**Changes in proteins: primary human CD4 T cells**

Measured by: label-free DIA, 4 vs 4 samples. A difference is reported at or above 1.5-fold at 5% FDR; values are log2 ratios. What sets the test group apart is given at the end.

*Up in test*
gene	description	log2_ratio
IFI44	Interferon-induced protein 44	+5.1
MX2	Interferon-induced GTP-binding protein Mx2	+4.9
MX1	Interferon-induced GTP-binding protein Mx1	+4.4
ISG15	Ubiquitin-like protein ISG15	+4.1
OAS1	2'-5'-oligoadenylate synthase 1	+3.9
USP18	Ubl carboxyl-terminal hydrolase 18	+3.6
OASL	2'-5'-oligoadenylate synthase-like protein	+3.3
HELZ2	3'-5' exoribonuclease HELZ2	+3.3
IFIT2	Interferon-induced protein with tetratricopeptide repeats 2	+3.3
HERC5	E3 ISG15--protein ligase HERC5	+3.1
CMPK2	UMP-CMP kinase 2, mitochondrial	+3.0
IRF7	Interferon regulatory factor 7	+2.8
IFIH1	Interferon-induced helicase C domain-containing protein 1	+2.4
NT5C3A	Cytosolic 5'-nucleotidase 3A	+2.4
EPSTI1	Epithelial-stromal interaction protein 1	+2.4
LAG3	Lymphocyte activation gene 3 protein	+2.3
MT2A	Metallothionein-2	+2.3
DDX60L	Probable ATP-dependent RNA helicase DDX60-like	+2.3
RILP	Rab-interacting lysosomal protein	+2.2
RIGI	Antiviral innate immune response receptor RIG-I	+2.2
ISG20	Interferon-stimulated gene 20 kDa protein	+2.2
OAS3	2'-5'-oligoadenylate synthase 3	+2.1
IFIT5	Interferon-induced protein with tetratricopeptide repeats 5	+2.0
DDX60	Probable ATP-dependent RNA helicase DDX60	+2.0
CCR1	C-C chemokine receptor type 1	+2.0
LGALS9	Galectin-9	+2.0
ECE1	Endothelin-converting enzyme 1	+1.9
PLSCR1	Phospholipid scramblase 1	+1.9
TRANK1	TPR and ankyrin repeat-containing protein 1	+1.9
HSH2D	Hematopoietic SH2 domain-containing protein	+1.9
PHF11	PHD finger protein 11	+1.8
SPATS2L	SPATS2-like protein	+1.8
EIF2AK2	Interferon-induced, double-stranded RNA-activated protein kinase	+1.8
DHX58	ATP-dependent RNA helicase DHX58	+1.7
XAF1	XIAP-associated factor 1	+1.7
CHST12	Carbohydrate sulfotransferase 12	+1.7
GCH1	GTP cyclohydrolase 1	+1.6
TDRD7	Tudor domain-containing protein 7	+1.5
OAS2	2'-5'-oligoadenylate synthase 2	+1.5
GNB4	Guanine nucleotide-binding protein subunit beta-4	+1.5
STAT2	Signal transducer and activator of transcription 2	+1.5
RGS1	Regulator of G-protein signaling 1	+1.5
SAMD9L	Sterile alpha motif domain-containing protein 9-like	+1.4
SCARB2	Lysosome membrane protein 2	+1.4
NUB1	NEDD8 ultimate buster 1	+1.4
ENDOD1	Endonuclease domain-containing 1 protein	+1.4
PARP12	Protein mono-ADP-ribosyltransferase PARP12	+1.4
ZBP1	Z-DNA-binding protein 1	+1.4
BST2	Bone marrow stromal antigen 2	+1.4
TNFSF10	Tumor necrosis factor ligand superfamily member 10	+1.3
PARP10	Protein mono-ADP-ribosyltransferase PARP10	+1.3
ZCCHC2	Zinc finger CCHC domain-containing protein 2	+1.3
FCHSD2	F-BAR and double SH3 domains protein 2	+1.3
PPM1K	Protein phosphatase Mn(2+)-dependent 1K	+1.3
SAMD9	Sterile alpha motif domain-containing protein 9	+1.2
PRR5	Proline-rich protein 5	+1.2
N4BP1	NEDD4-binding protein 1	+1.2
TRIM22	E3 ubiquitin-protein ligase TRIM22	+1.2
TRAFD1	TRAF-type zinc finger domain-containing protein 1	+1.2
TYMP	Thymidine phosphorylase	+1.1
LPIN2	Phosphatidate phosphatase LPIN2	+1.1
IRF9	Interferon regulatory factor 9	+1.1
SP110	Sp110 nuclear body protein	+1.1
TRIM14	Tripartite motif-containing protein 14	+1.1
CLEC2B	C-type lectin domain family 2 member B	+1.0
SP100	Nuclear autoantigen Sp-100	+1.0
LGALS3BP	Galectin-3-binding protein	+1.0
ARHGEF3	Rho guanine nucleotide exchange factor 3	+1.0
PML	Protein PML	+1.0
APOL1	Apolipoprotein L1	+1.0
PI4K2B	Phosphatidylinositol 4-kinase type 2-beta	+1.0
SLA2	Src-like-adapter 2	+1.0
ST6GAL1	Beta-galactoside alpha-2,6-sialyltransferase 1	+1.0
SLC25A28	Mitoferrin-2	+0.9
TRIM25	E3 ubiquitin/ISG15 ligase TRIM25	+0.9
FBXO6	F-box only protein 6	+0.9
MOV10	Helicase MOV-10	+0.9
ITM2B	Integral membrane protein 2B	+0.9
LAP3	Cytosol aminopeptidase	+0.9
DAPP1	Dual adapter for phosphotyrosine and 3-phosphotyrosine and 3-phosphoinositide	+0.9
UNC93B1	Protein unc-93 homolog B1	+0.9
TRIM21	E3 ubiquitin-protein ligase TRIM21	+0.9
SP140L	Nuclear body protein SP140-like protein	+0.9
UBE2L6	Ubiquitin/ISG15-conjugating enzyme E2 L6	+0.9
IFI35	Interferon-induced 35 kDa protein	+0.8
SP140	Nuclear body protein SP140	+0.8
TXNIP	Thioredoxin-interacting protein	+0.8
PNPT1	Polyribonucleotide nucleotidyltransferase 1, mitochondrial	+0.8
RBCK1	RanBP-type and C3HC4-type zinc finger-containing protein 1	+0.8
AZI2	5-azacytidine-induced protein 2	+0.8
CD38	ADP-ribosyl cyclase/cyclic ADP-ribose hydrolase 1	+0.8
ZNFX1	NFX1-type zinc finger-containing protein 1	+0.8
CNP	2',3'-cyclic-nucleotide 3'-phosphodiesterase	+0.7
TMEM59	Transmembrane protein 59	+0.7
GTPBP2	GTP-binding protein 2	+0.7
LAX1	Lymphocyte transmembrane adapter 1	+0.7
DTX3L	E3 ubiquitin-protein ligase DTX3L	+0.7
C1GALT1	Glycoprotein-N-acetylgalactosamine 3-beta-galactosyltransferase 1	+0.7
FHL3	Four and a half LIM domains protein 3	+0.7
MAN1A1	Mannosyl-oligosaccharide 1,2-alpha-mannosidase IA	+0.7
EHD4	EH domain-containing protein 4	+0.7
WARS1	Tryptophan--tRNA ligase, cytoplasmic	+0.7
THTPA	Thiamine-triphosphatase	+0.7
TRIM38	E3 ubiquitin-protein ligase TRIM38	+0.7
PARP9	Protein mono-ADP-ribosyltransferase PARP9	+0.7
TBC1D1	TBC1 domain family member 1	+0.7
NMI	N-myc-interactor	+0.6
NAPA	Alpha-soluble NSF attachment protein	+0.6
NCF2	Neutrophil cytosol factor 2	+0.6

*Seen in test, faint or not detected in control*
gene_name	name	replicates_detected
IFIT1	Antiviral innate immune response effector IFIT1	4/4
IFIT3	Interferon-induced protein with tetratricopeptide repeats 3	4/4
IFI44L	Interferon-induced protein 44-like	4/4
BCL2L14	Apoptosis facilitator Bcl-2-like protein 14	4/4
LAMP3	Lysosome-associated membrane glycoprotein 3	4/4
TSPAN31	Tetraspanin-31	4/4
RNFT1	E3 ubiquitin-protein ligase RNFT1	4/4
ZSCAN26	Zinc finger and SCAN domain-containing protein 26	4/4

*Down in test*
gene	protein_name	log2_ratio
CERS4	Ceramide synthase 4	-2.7
SORL1	Sortilin-related receptor	-1.1
CYREN	Cell cycle regulator of non-homologous end joining	-1.0
C12orf57	Protein C10	-0.7
HELLS	Lymphoid-specific helicase	-0.7
ING1	Inhibitor of growth protein 1	-0.6
DLGAP5	Disks large-associated protein 5	-0.6

What differed: 1000 U interferon-beta vs vehicle at time point 7. Primary human CD4 T cells were treated with 1000 U of interferon-beta or with vehicle and collected at the last of seven time points. Type I interferon signals through the IFNAR receptor and the JAK1/TYK2–STAT1/STAT2 pathway to induce hundreds of interferon-stimulated genes. Whole-cell protein was quantified by label-free mass spectrometry.

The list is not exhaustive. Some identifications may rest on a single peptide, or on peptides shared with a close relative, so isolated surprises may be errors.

The response is a broad antiviral program. It includes MX1 and MX2, IFI44, ISG15 with USP18 and HERC5, the OAS enzymes, the IFIT proteins and the RNA sensors IFIH1 and RIG-I. LAG3, galectin-9 and LAMP3 also rise, and LAMP3 was detected only in treated cells. Ceramide synthase 4 shows the largest decrease.